**Danio rerio elob (Elongin-B)**

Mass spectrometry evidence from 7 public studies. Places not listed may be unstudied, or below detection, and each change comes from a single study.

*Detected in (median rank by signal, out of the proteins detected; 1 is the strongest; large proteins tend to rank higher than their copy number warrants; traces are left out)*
* endothelial cells	rank 420 of 2000 (1 study)
* embryo	rank 670 of 3800 (1 study)
* liver	rank 1200 of 5200 (1 study)
* eye	rank 960 of 2700 (1 study)
* testis	rank 690 of 1100 (1 study)
* PAC2 cells	rank 3000 of 6400 (1 study)

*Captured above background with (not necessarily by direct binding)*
* AHA-labeled (4 mM, 48 h) vs unlabeled control — BONCAT (DBCO-agarose click) pull-downs from whole zebrafish larvae — 5.3× (n=3)